VPS29 (Vacuolar protein sorting-associated protein 29) in Bos taurus [Q3T0M0]

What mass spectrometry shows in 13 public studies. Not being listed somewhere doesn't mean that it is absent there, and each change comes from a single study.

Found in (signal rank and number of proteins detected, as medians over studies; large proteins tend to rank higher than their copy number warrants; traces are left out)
myoblasts	#360 of 4800 (1 study)
granulosa cells	#740 of 4100 (1 study)
kidney	#1200 of 5200 (1 study)
rumen epithelium	#940 of 3000 (1 study)
blastocyst	#830 of 2300 (1 study)
anterior pituitary	#1200 of 3800 (1 study)
MDBK cells	#1200 of 3100 (1 study)
sperm	#1100 of 2500 (1 study)
testis	#1400 of 4400 (1 study)
MDBK cells (Bos taurus with Caprine alphaherpesvirus 1)	#1200 of 3100 (1 study)
submandibular gland	#1300 of 3100 (1 study)
endometrial epithelial cells	#1100 of 1700 (1 study)
corpus luteum	#1100 of 1700 (1 study)
arcuate nucleus	#2200 of 4300 (1 study)